Drosophila melanogaster Dmel\CG17776 (GEO10196p1)

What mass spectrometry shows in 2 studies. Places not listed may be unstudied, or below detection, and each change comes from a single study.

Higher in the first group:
P. entomophila infection (6 h) vs uninfected, in dissected guts of adult male Drosophila melanogaster: 1.8x (n=5)
P. entomophila infection (16 h) vs uninfected, in dissected guts of adult male Drosophila melanogaster: 1.8x (n=5)
heterozygous atg2 mutation vs mtDNA mutator alone, in whole third instar Drosophila melanogaster larvae: 4.2x (n=4)
heterozygous dilp1 mutation vs mtDNA mutator alone, in whole third instar Drosophila melanogaster larvae: 3.1x (n=4)

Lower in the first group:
POLγ exonuclease-deficient mtDNA mutator vs tamas wild-type control, in whole third instar Drosophila melanogaster larvae: 2.5x (n=4)